Title: SYN1, Synapsin-1, Homo sapiens

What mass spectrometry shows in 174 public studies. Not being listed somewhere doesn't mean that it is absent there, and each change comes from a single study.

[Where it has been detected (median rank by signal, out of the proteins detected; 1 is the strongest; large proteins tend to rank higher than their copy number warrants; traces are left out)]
* perirhinal cortex	no. 11 of 4900 (1 study)
* CA1 region of hippocampus	no. 17 of 5300 (1 study)
* entorhinal cortex	no. 20 of 4800 (1 study)
* premotor cortex	no. 19 of 3700 (1 study)
* frontal cortex	no. 22 of 3500 (6 studies, 15 to 57)
* hippocampus	no. 28 of 4100 (4 studies, 17 to 35)
* cerebral cortex	no. 33 of 5500 (5 studies, 14 to 130)
* hippocampal graft (Homo sapiens with Mus musculus)	no. 42 of 7600 (1 study)
* middle temporal gyrus	no. 30 of 3200 (1 study)
* prefrontal cortex	no. 26 of 1600 (3 studies, 17 to 46)
* temporal lobe	no. 45 of 3800 (1 study)
* sensorimotor cortex	no. 44 of 3200 (1 study)
* motor cortex	no. 43 of 3000 (1 study)
* amygdala	no. 33 of 1700 (1 study)
* parietal cortex	no. 55 of 3700 (1 study)
* brain	no. 60 of 3800 (7 studies, 18 to 260)
* temporal cortex	no. 71 of 4800 (2 studies, 70 to 72)
* cerebellar cortex	no. 46 of 1500 (1 study)
* cerebellum	no. 75 of 3700 (5 studies, 24 to 130)
* meninges	no. 67 of 2400 (1 study)
* occipital cortex	no. 88 of 3800 (1 study)
* dorsolateral prefrontal cortex	no. 84 of 2800 (1 study)
* dentate gyrus	no. 110 of 4900 (1 study)
* brain parenchyma	no. 43 of 570 (1 study)
* substantia nigra	no. 130 of 3200 (4 studies, 23 to 260)
* brain capillary	no. 60 of 390 (1 study)
* olfactory bulb	no. 180 of 3000 (2 studies, 79 to 280)
* glioblastoma tumor	no. 230 of 3100 (1 study)
* white matter	no. 190 of 2000 (6 studies, 29 to 710)
* glioblastoma	no. 460 of 4300 (4 studies, 300 to 670)
* brainstem	no. 480 of 4000 (1 study)
* cerebral arteries	no. 160 of 430 (1 study)
* Purkinje cells	no. 450 of 3400 (1 study)
* medulla oblongata	no. 420 of 2900 (1 study)
* cortical neurons	no. 440 of 2200 (1 study)
* high-grade glioma	no. 600 of 3500 (2 studies, 560 to 640)
* cortical organoids	no. 740 of 4900 (4 studies, 240 to 1400)
* retina	no. 720 of 4100 (2 studies, 460 to 980)
* pheochromocytoma cells	no. 770 of 3600 (1 study)
* KCNR cells	no. 1300 of 8700 (1 study)
* iPSC-derived neurons	no. 1100 of 6800 (4 studies, 640 to 1600)
* spinal cord	no. 400 of 820 (1 study)
* induced neurons	no. 1200 of 5900 (5 studies, 690 to 3100)
* iPSC-derived dopaminergic neurons	no. 1500 of 8800 (1 study)
* midbrain organoids	no. 1200 of 4400 (2 studies, 360 to 2000)
* iPSC-derived midbrain dopaminergic neurons	no. 1400 of 6800 (2 studies, 560 to 2300)
* neural retina	no. 500 of 810 (1 study)
* medulloblastoma tumor	no. 1600 of 8300 (1 study)
* MAST109 cells	no. 1700 of 8700 (1 study)
* cerebral organoids	no. 1500 of 6500 (6 studies, 370 to 4600)
* NB1 cells	no. 1700 of 8300 (2 studies, 660 to 2700)
* Ewing sarcoma cells	no. 1600 of 7300 (1 study)
* iPSC-derived neural cells	no. 1800 of 8300 (1 study)
* Mast97 cells	no. 1900 of 8700 (1 study)
* medulloblastoma	no. 1800 of 7700 (2 studies, 1600 to 2100)
* neurons	no. 1600 of 5800 (1 study)
* iPSC-derived cortical neurons	no. 1600 of 5500 (2 studies, 120 to 3000)
* IMR-32 cells	no. 1300 of 3200 (1 study)
* mammary xenograft tumor (Homo sapiens with Mus musculus)	no. 2200 of 8100 (1 study)
* pancreatic neuroendocrine neoplasm	no. 2000 of 7000 (1 study)
* double-positive cells	no. 1900 of 5800 (1 study)
* lung	no. 2400 of 8800 (1 study)
* TT cells	no. 2400 of 8100 (1 study)
* NCI-H660 cells	no. 2800 of 9500 (1 study)
* COR-L24 cells	no. 2700 of 8500 (1 study)
* pluripotent stem cell-derived neurons	no. 1900 of 4100 (1 study)
* craniopharyngioma	no. 1900 of 3600 (1 study)
* stem cell-derived cerebral organoids	no. 2300 of 5600 (1 study)
* pancreatic β-like cell spheroids	no. 1600 of 2400 (1 study)
* pancreatic islets	no. 2400 of 5200 (2 studies, 1600 to 3300)
* adrenal medulla	no. 1700 of 2400 (1 study)
* iPSC-derived neuronal cells	no. 3000 of 7600 (1 study)
* SK-N-BE(2) cells	no. 2900 of 6600 (2 studies, 2900 to 3000)
* paraganglioma	no. 2200 of 3500 (1 study)
* SH-SY5Y cells	no. 3200 of 7500 (8 studies, middle half 3000 to 3900)
* D283 Med cells	no. 3700 of 9600 (1 study)
* SK-N-BE(2) cells (Homo sapiens with Human alphaherpesvirus 3)	no. 2800 of 5600 (1 study)
* adrenal gland	no. 3000 of 6300 (1 study)
* telencephalic organoids	no. 3000 of 5900 (1 study)
* SK-N-BE(2)-C cells	no. 2700 of 4700 (1 study)
* BE(2)-C cells	no. 2900 of 5400 (2 studies, 2200 to 3700)
* right atrium	no. 3000 of 5200 (2 studies, 2900 to 3200)
* induced pluripotent stem cells	no. 3700 of 7800 (6 studies, 3200 to 5000)
* embryoid bodies	no. 4700 of 9500 (1 study)
* neural progenitor cells	no. 3700 of 5700 (1 study)
* GSC456 glioblastoma stem cells	no. 4300 of 7000 (1 study)
* differentiated neural progenitor cells	no. 4000 of 5900 (1 study)
* glioma stem cells	no. 4400 of 7000 (1 study)
* heart left ventricle	no. 4500 of 6800 (2 studies, 3500 to 5400)
* HT-29 cells	no. 4500 of 6800 (1 study)
* Merkel cell carcinoma xenograft tumor (Homo sapiens with Mus musculus)	no. 5700 of 11000 (1 study)
* RKO cells	no. 4800 of 7000 (1 study)
* embryonic stem cells	no. 5600 of 9300 (2 studies, 4700 to 6400)
* foreskin fibroblasts	no. 6100 of 9000 (1 study)

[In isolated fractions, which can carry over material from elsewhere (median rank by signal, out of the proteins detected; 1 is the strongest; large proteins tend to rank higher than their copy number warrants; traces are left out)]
* brain, total lysate	no. 12 of 1100 (1 study)
* caudate nucleus, extracellular vesicles	no. 12 of 840 (1 study)
* angular gyrus, Sarkosyl-soluble fraction	no. 30 of 4000 (1 study)
* hippocampus, extracellular vesicles	no. 15 of 870 (1 study)
* prefrontal cortex, extracellular vesicles	no. 15 of 820 (1 study)
* hippocampus, RIPA buffer extract	no. 41 of 4200 (1 study)
* cerebral cortex, microvessels	no. 65 of 6100 (1 study)
* substantia nigra pars compacta, neuromelanin granules	no. 30 of 1200 (1 study)
* cerebral cortex, synaptosomes	no. 26 of 840 (1 study)
* cerebral cortex, synaptoneurosomes	no. 71 of 5400 (1 study)
* hippocampus, lysis buffer extract	no. 68 of 4300 (1 study)
* angular gyrus, sarkosyl-insoluble fraction	no. 91 of 7500 (1 study)
* cerebral cortex, insoluble fraction	no. 37 of 1200 (1 study)
* brain, extracellular matrix	no. 39 of 1200 (1 study)
* Brodmann area 39 cortex, sarkosyl-insoluble fraction	no. 43 of 1200 (1 study)
* frontal cortex, aggregate-depleted supernatant	no. 49 of 1500 (1 study)
* frontal cortex, high-speed pellet	no. 44 of 1100 (1 study)
* brain, sarkosyl-insoluble fraction	no. 69 of 2500 (1 study)
* parietal cortex, extracellular matrix	no. 35 of 590 (1 study)
* white matter, extracellular vesicles	no. 100 of 3500 (1 study)
* prefrontal cortex, extracellular matrix	no. 34 of 350 (1 study)
* brain microvessels, microvessels	no. 78 of 1600 (1 study)
* frontal cortex, extracellular matrix	no. 60 of 900 (1 study)
* frontal cortex, sarkosyl-insoluble fraction	no. 80 of 1400 (2 studies, 42 to 120)
* hippocampus, extracellular matrix	no. 56 of 500 (1 study)
* cerebellum, extracellular matrix	no. 58 of 390 (1 study)
* substantia nigra, synaptosomes	no. 120 of 1100 (1 study)
* spinal cord, synaptoneurosomes	no. 290 of 5500 (1 study)
* cerebral cortex, sarkosyl-insoluble fraction	no. 170 of 1800 (1 study)
* iPSC-derived motor neurons, synaptosomes	no. 260 of 3300 (1 study)
* prefrontal cortex, large extracellular vesicles	no. 150 of 1100 (1 study)
* middle frontal gyrus, membranes	no. 230 of 1700 (1 study)
* prefrontal cortex, small extracellular vesicles	no. 120 of 440 (1 study)
* brain white matter, myelin	no. 430 of 4600 (1 study)
* cingulate gyrus, sarkosyl-insoluble fraction	no. 230 of 1100 (1 study)
* subventricular zone, extracellular matrix	no. 180 of 700 (1 study)
* iPSC-derived cortical neurons, insoluble fraction	no. 440 of 3200 (1 study)
* substantia nigra, neuromelanin granules	no. 420 of 1800 (1 study)
* retina, lysis buffer extract	no. 780 of 4400 (1 study)
* retina, RIPA buffer extract	no. 1100 of 4600 (1 study)

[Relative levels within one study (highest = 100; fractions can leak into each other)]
* cortical neurons 100, induced pluripotent stem cells 3
* induced pluripotent stem cells 100, HT-29 cells 52, RKO cells 45
* embryonic stem cells 100, foreskin fibroblasts 53, embryoid bodies 44
* embryonic stem cells 100, embryoid bodies 68, foreskin fibroblasts 50
* A3 cells 100, Jurkat cells 93, ALL-SIL cells 40, MOLT-16 cells 37, down to KOPN-8 cells 2
* TT cells 100, COR-L24 cells 78
* spinal cord 100, subplate 13, striatum 10, cerebellar white matter 10, down to cerebellar cortex 9

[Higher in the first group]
* extracellular vesicles isolated from human amniotic fluid | term vs second trimester gestation | 2.2-fold (n=6)
* human cerebral organoids derived from stem cells | day 120 vs day 0 of differentiation | 2.6-fold (n=4)
* human CHLA-25 Ewing sarcoma cells with doxycycline-inducible EWSR1-ERG shRNA | doxycycline-induced EWSR1-ERG knockdown vs untreated | 1.5-fold (n=3)
* 10-week cortical organoids differentiated from human induced pluripotent stem cells vs human induced pluripotent stem cells (UCLiOO017-A-1 line) | cortical organoids (IDMA medium) vs undifferentiated iPSCs | 28-fold (n=3)
* 10-week cortical organoids differentiated from human induced pluripotent stem cells vs human induced pluripotent stem cells (UCLiOO017-A-1 line) | cortical organoids (BrainPhys medium) vs undifferentiated iPSCs | 27-fold (n=3)
* human neural stem cells differentiated in culture for 14 days vs human neural stem cells in culture | 14 days of differentiation (PBS) vs undifferentiated | 11-fold (n=3)
* patient-derived GNS166 glioma stem cells cultured as adherent neural stem cell cultures | 5 µM FRB44 vs untreated | 2.9-fold (n=4)
* patient-derived GNS166 glioma stem cells cultured as adherent neural stem cell cultures | 5 µM FRB56 vs untreated | 3.1-fold (n=4)
* human GSC456 glioblastoma stem cells | YRDC knockdown vs control knockdown, both in high threonine medium | 1.7-fold (n=4)
* human hiPSC-derived Ngn2-induced neurons vs human hiPSCs | Ngn2-induced neurons (18 days) vs hiPSCs | 40-fold (n=2)
* H9 human embryonic stem cells differentiating into induced neurons by NGN2 induction | day 6 vs day 0 of neuronal differentiation | 1.8-fold (n=2)
* H9 human embryonic stem cells differentiating into induced neurons by NGN2 induction | day 8 vs day 0 of neuronal differentiation | 2.9-fold (n=2)
* H9 human embryonic stem cells differentiating into induced neurons by NGN2 induction | day 10 vs day 0 of neuronal differentiation | 3.4-fold (n=2)
* H9 human embryonic stem cells differentiating into induced neurons by NGN2 induction | day 12 vs day 0 of neuronal differentiation | 3.2-fold (n=2)
* human iPSC-derived NGN2-induced glial-free excitatory neurons (igNeurons) differentiated from iPSCs | 9 days of differentiation vs undifferentiated iPSCs | 11-fold (n=3)
* human iPSC-derived NGN2-induced glial-free excitatory neurons (igNeurons) differentiated from iPSCs | day 15 vs day 9 of differentiation | 1.8-fold (n=3)
* human iPSC-derived NGN2-induced glial-free excitatory neurons (igNeurons) differentiated from iPSCs | day 40 neurons vs undifferentiated iPSCs | 68-fold (n=3)
* human iPSC-derived cells carrying doxycycline-inducible NGN2, cultured feeder-free | day 7 of neuronal induction vs undifferentiated iPSCs | 11-fold (n=3)
* human iPSC-derived cells carrying doxycycline-inducible NGN2, cultured feeder-free | day 14 of neuronal induction vs undifferentiated iPSCs | 23-fold (n=3)
* human induced pluripotent stem cells 201B7 vs human dermal fibroblasts HDF1388 in culture | iPSC 201B7 vs parental dermal fibroblasts | quantified only in iPSC (n=3)
* human KOLF2.1J iPSCs differentiated into neurons in culture | day 7 of neuronal differentiation vs undifferentiated iPSCs | 3.8-fold (n=5)
* human KOLF2.1J iPSCs differentiated into neurons in culture | day 10 of neuronal differentiation vs undifferentiated iPSCs | 7.5-fold (n=5)
* human KOLF2.1J iPSCs differentiated into neurons in culture | day 14 of neuronal differentiation vs undifferentiated iPSCs | 10-fold (n=5)
* human KOLF2.1J iPSCs differentiated into neurons in culture | day 21 of neuronal differentiation vs undifferentiated iPSCs | 15-fold (n=5)
* human KOLF2.1J iPSCs differentiated into neurons in culture | day 28 of neuronal differentiation vs undifferentiated iPSCs | 21-fold (n=5)
* human LUHMES cells differentiated towards neurons in culture | day 15 of differentiation vs day 0, wild type | quantified only in WT day 15 (n=3)
* early-stage non-small cell lung cancer tumours | large cell neuroendocrine carcinoma vs adenocarcinoma | 4.7-fold (n=10)
* human NCI-H510 small cell lung cancer cells with doxycycline-inducible ONECUT2 | ONECUT2 induction with doxycycline vs uninduced | quantified only in ONECUT2 induced (n=4)
* laser-microdissected cells from formalin-fixed prostate tissue of a patient with signet ring cell carcinoma | signet ring carcinoma cells vs non-cancerous epithelial cells | quantified only in signet ring cells (n=3)
* human SH-SY5Y neuroblastoma cells | retinoic acid (7 days) vs vehicle | 2.2-fold (n=3)
* human SH-SY5Y neuroblastoma cells | differentiated vs undifferentiated, wild type | 4.9-fold (n=3)
* human SH-SY5Y neuroblastoma cells | retinoic acid then retinoic acid plus TPA in 10% FBS for 6 days vs undifferentiated | 1.6-fold (n=3)
* human SH-SY5Y neuroblastoma cells | retinoic acid then retinoic acid plus TPA in 3% FBS for 6 days vs undifferentiated | 1.7-fold (n=3)
* intact dorsal forebrain-enriched telencephalic organoids grown from human H9 embryonic stem cells | day 60 vs day 40 | 1.7-fold (n=3)
* intact dorsal forebrain-enriched telencephalic organoids grown from human H9 embryonic stem cells | day 90 vs day 60 | 2-fold (n=3)
* human TOV-112D ovarian cancer cells treated with transfection reagent | tRNALeu(TAA) transfection vs no tRNA, both with 100 nM camptothecin | 1.6-fold (n=3)
* human naive pluripotent stem cells differentiated in 2D culture toward trophectoderm | 2% DMSO vs N2B27 medium without DMSO | 1.8-fold
* human WaGa Merkel cell carcinoma cells | TA shRNA knockdown vs no knockdown, both with doxycycline for 9 days | 2.3-fold (n=3)

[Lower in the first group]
* brain microvessels isolated from post-mortem human cortex | development group (neonates and infants) vs children and adults | 2.5-fold (n=10)
* embryoid bodies differentiated from human hi12 iPSCs vs human hi12 induced pluripotent stem cells | embryoid bodies vs iPSCs | 3-fold (n=3)
* embryoid bodies differentiated from human H9 embryonic stem cells vs human H9 embryonic stem cells | embryoid body differentiation vs undifferentiated stem cells | 2.3-fold (n=3)
* embryoid bodies differentiated from human HS980 embryonic stem cells vs human HS980 embryonic stem cells | embryoid body differentiation vs undifferentiated stem cells | 1.5-fold (n=3)
* human EW-22 Ewing sarcoma cells with doxycycline-inducible EWSR1-FLI1 shRNA | doxycycline-induced EWSR1-FLI1 knockdown vs untreated | 2.1-fold (n=3)
* left ventricular myocardium of adult women | non-peripartum cardiomyopathy vs healthy donors | 1.7-fold (n=4)
* induced hepatocytes differentiated from human iPSCs in culture vs human induced pluripotent stem cells | induced hepatocytes vs iPSCs, both control | quantified only in iPSC control (n=5)
* H9 human embryonic stem cells differentiating into induced neurons by NGN2 induction | day 2 vs day 0 of neuronal differentiation | 1.8-fold (n=2)
* H9 human embryonic stem cells differentiating into induced neurons by NGN2 induction | day 4 vs day 0 of neuronal differentiation | 1.4-fold (n=2)
* human induced pluripotent stem cells differentiated into keratinocytes in culture | day 17 of differentiation vs day 0 | quantified only in Day 0 (n=5)
* human Ff-I01 iPSCs differentiated into hepatocyte-like cells in 2D culture | day 7 of differentiation vs day 0 iPSCs | 3.7-fold (n=3)
* human Ff-I01 iPSCs differentiated into hepatocyte-like cells in 2D culture | day 9 of differentiation vs day 0 iPSCs | 3.6-fold (n=3)
* human Ff-I01 iPSCs differentiated into hepatocyte-like cells in 2D culture | day 11 of differentiation vs day 0 iPSCs | 3.2-fold (n=3)
* human Ff-I01 iPSCs differentiated into hepatocyte-like cells in 2D culture | day 13 of differentiation vs day 0 iPSCs | 2.7-fold (n=3); this study has 2 more such comparisons
* neurons differentiated from human pluripotent stem cells | fragile X syndrome vs control | 1.5-fold (n=4)
* human RH-1 Ewing sarcoma cells with doxycycline-inducible EWSR1-FLI1 shRNA | doxycycline-induced EWSR1-FLI1 knockdown vs untreated | 2.3-fold (n=3)
* human SH-SY5Y neuroblastoma cells | heterozygous USP7 knockout vs wild type, differentiated | 2.4-fold (n=3)
* human pluripotent stem cells differentiating into cerebral organoids | 4 days vs 0 min of differentiation | 2-fold (n=4)
* human pluripotent stem cells differentiating into cerebral organoids | 8 days vs 0 min of differentiation | 1.9-fold (n=4)

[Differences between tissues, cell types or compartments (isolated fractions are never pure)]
* Homo sapiens | artery vs adjacent parenchyma, non-demented control | 4.2-fold lower (n=4)
* cortical brain tissue of healthy adult humans | isolated cerebral vessels vs bulk cortical tissue | 9.1-fold lower (n=4)
* Homo sapiens | foreskin fibroblasts vs H9 embryonic stem cells | 1.8-fold lower (n=3)
* Homo sapiens | foreskin fibroblasts vs HS980 embryonic stem cells | 2-fold lower (n=3)
* Homo sapiens | HT-29 cells vs iPSCs | 1.9-fold lower (n=3)
* Homo sapiens iPSC-derived cortical neurons | neurites vs somata, wild-type ZNF804A | 2-fold higher (n=5)
* Homo sapiens | hSYN1::dTomato+ neurons vs SOX2::EGFP+ progenitors at day 40 | 3.3-fold higher (n=3)
* Homo sapiens | hSYN1::dTomato+ neurons vs SOX2::EGFP+ progenitors at day 60 | 3.1-fold higher (n=3)
* Homo sapiens | hSYN1::dTomato+ neurons vs SOX2::EGFP+ progenitors at day 90 | 2.9-fold higher (n=3)
* Homo sapiens | hSYN1::dTomato+ neurons vs SOX2::EGFP+ progenitors at day 120 | 2.7-fold higher (n=3)
* Homo sapiens | islets vs exocrine tissue, non-pregnant | 3.9-fold higher (n=6)
* Homo sapiens prefrontal cortex | large EVs vs small EVs, both from non-demented controls | 16-fold higher (n=3, technical repeats)
* Homo sapiens | RKO cells vs iPSCs | 2.2-fold lower (n=3)
* Homo sapiens | skull vs vertebra | quantified only in Skull (n=15)
* laser-microdissected formalin-fixed post-mortem human brain tissue | white matter vs cortex in control brain | 7.3-fold lower (n=3)

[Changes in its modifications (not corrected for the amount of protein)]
* S11 phosphorylation (P17600): human ML-1 cells | 10% serum (10 min) vs untreated | 17-fold higher (n=4)
* S427 phosphorylation (P17600): human pluripotent stem cells differentiating into cerebral organoids | 4 days vs 0 min of differentiation | 2-fold lower (n=4)
* S432 phosphorylation (P17600): human pluripotent stem cells differentiating into cerebral organoids | 4 days vs 0 min of differentiation | 1.8-fold lower (n=4)
* Y326 and/or T329 and/or S330 phosphorylation (P17600): human RPE-1 retinal pigment epithelial cells | DYRK1A(WT)-SFB overexpression vs parental | 1.5-fold higher (n=4)
* Y326 and/or T329 and/or S330 phosphorylation (P17600): human RPE-1 retinal pigment epithelial cells | kinase-dead DYRK1A(K188R)-SFB vs wild-type DYRK1A-SFB overexpression | 1.5-fold lower (n=4)